## Mus musculus Herc6 (E3 ISG15--protein ligase Herc6) [F2Z461]

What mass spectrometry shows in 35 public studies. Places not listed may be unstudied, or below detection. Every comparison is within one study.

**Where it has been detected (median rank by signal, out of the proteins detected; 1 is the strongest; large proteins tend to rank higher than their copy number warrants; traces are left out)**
- ML-1 cells	no. 1800 of 7000 (1 study)
- liver sinusoidal endothelial cells	no. 2200 of 6500 (1 study)
- reticulocytes	no. 1400 of 2000 (1 study)
- lung tumor	no. 3000 of 5500 (1 study)
- colon	no. 3700 of 8800 (1 study)
- bone marrow-derived macrophages	no. 3300 of 6500 (3 studies, 2900 to 3300)
- small intestine	no. 3200 of 5200 (1 study)
- B16-F10 cells	no. 3900 of 7400 (1 study)
- hepatocytes	no. 4000 of 7100 (2 studies, 3300 to 4600)
- N9 microglia	no. 4200 of 6300 (1 study)
- hepatoma cells	no. 5000 of 8600 (1 study)
- spinal cord macrophages	no. 5000 of 8400 (1 study)
- liver	no. 5200 of 7900 (7 studies, 1400 to 5900)

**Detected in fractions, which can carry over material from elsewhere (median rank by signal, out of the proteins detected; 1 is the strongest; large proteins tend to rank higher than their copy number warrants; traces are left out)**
- bone marrow, cytoplasm	no. 2200 of 7300 (1 study)

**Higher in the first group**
- LPS + IL-4 stimulation vs naive, in primary B cells from mouse lymph nodes, activated in culture: quantified only in LPS + IL-4 (n=3)
- LPS and IL-4 (24 h) vs naive, in CD19+ B cells sorted from lymph nodes of adult C57BL/6 mice: quantified only in LPS + IL-4 (n=3)
- Compound 27 Elovl1 inhibitor (5 days) vs vehicle, in cytoplasmic fraction of bone marrow cells from INR leukemic mice co-cultured with bone marrow endothelial cells: 2.9x (n=3)
- Compound 27 Elovl1 inhibitor (7 days) vs vehicle, in membrane fraction of bone marrow cells from INR leukemic mice co-cultured with bone marrow endothelial cells: 2.4x (n=3)
- LPS (10 ng/ml, 24 h) vs untreated, in bone marrow-derived macrophages differentiated in vitro with M-CSF from C57BL/6J mice: 9.2x (n=4)
- LPS (24 h) vs untreated, in wild type cells, in immortalized adult-derived mouse microglial (IMG) cells: 3.6x (n=3)
- LPS (24 h) vs untreated, in Kdm5b knockout cells, in immortalized adult-derived mouse microglial (IMG) cells: 2x (n=3)
- Mycobacterium tuberculosis infection (MOI 5, 24 h) vs uninfected, in J774.2 mouse macrophage cells: 3.5x (n=3)
- sepsis-associated acute kidney injury vs sepsis without kidney injury, both 24 h after LPS, in kidney of adult male C57BL/6 mice: 31x (n=6)
- CDAHFD vs regular chow, in liver of mice: 1.6x (n=6)
- CGI-58 ASO vs control ASO, both on CDAHFD, in liver of mice fed a choline-deficient, L-amino acid-defined, high-fat diet: 2.3x (n=6)
- hepatocyte-specific Atg7 knockout vs control, in cytoplasmic fraction of livers from 3-month-old C57BL/6 mice: 5.8x
- Ndufs4 knockout vs non-targeting control, in allograft tumors of mouse melanoma cells grown in C57BL/6 mice: 1.7x (n=4)
- tirapazamine-resistant subline (kept in 5 µM tirapazamine) vs parental line, in mouse MH22a hepatoma cells: 1.3x (n=3)
- CpG vs mock, in MutuDC dendritic cell line from mouse: quantified only in CpG (n=3)
- IFN-γ and LPS (24 h) vs untreated, in mouse RAW264.7 macrophage cell line: 2.8x (n=3, technical repeats)
- IFN-γ activation vs resting, in phagosomes isolated from RAW264.7 mouse macrophages: quantified only in IFN-γ (n=3)
- LPS vs untreated, in ROSA control knockout cells, in RAW264.7-Dox-Cas9 mouse macrophage cells with Cas9 induced by doxycycline: 6.7x (n=3)

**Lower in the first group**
- LPS plus dexamethasone vs LPS alone (24 h), in bone marrow-derived macrophages differentiated in vitro with M-CSF from C57BL/6J mice: 2.1x (n=4)
- Psmb7 knockout vs ROSA control knockout, both stimulated with LPS, in RAW264.7-Dox-Cas9 mouse macrophage cells with Cas9 induced by doxycycline: 1.6x (n=3)
- Ypel5 conditional knockout vs wild type, in sorted blood reticulocytes of mice: 1.5x (n=3)
- Ube2h conditional knockout (Vav1-Cre) vs wild type, in sorted blood reticulocytes of mice: 2x (n=3)
- Maea conditional knockout (Vav1-Cre) vs wild type, in sorted blood reticulocytes of mice: 1.8x (n=2)
- fluvastatin pre-treatment vs none, both LPS + IL-4 in normal medium, in splenic B cells from adult C57BL/6J mice: 2.3x (n=4)
- fluvastatin pre-treatment vs none, both LPS + IL-4 in cholesterol-free medium, in splenic B cells from adult C57BL/6J mice: 5.3x (n=4)

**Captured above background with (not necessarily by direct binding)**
- LysoTag lysosome IP vs mock IP, VPS35 D620N, in anti-HA pull-downs from immortalized mouse embryonic fibroblasts: quantified only in D620N lysosome IP (n=6)